# CYB5R1, NADH-cytochrome b5 reductase in Cavia porcellus [A0A286XND1]

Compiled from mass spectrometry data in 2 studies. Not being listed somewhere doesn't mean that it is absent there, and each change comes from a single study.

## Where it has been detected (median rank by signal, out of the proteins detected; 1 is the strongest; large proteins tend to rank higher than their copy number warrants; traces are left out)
- retina	no. 2200 of 6600 (1 study)
- choroid	no. 2200 of 6700 (1 study)
- sclera	no. 2400 of 6100 (1 study)

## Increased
- aortic constriction plus isoproterenol heart failure vs sham control — left ventricle free wall of guinea pig hearts — 1.5-fold (n=4)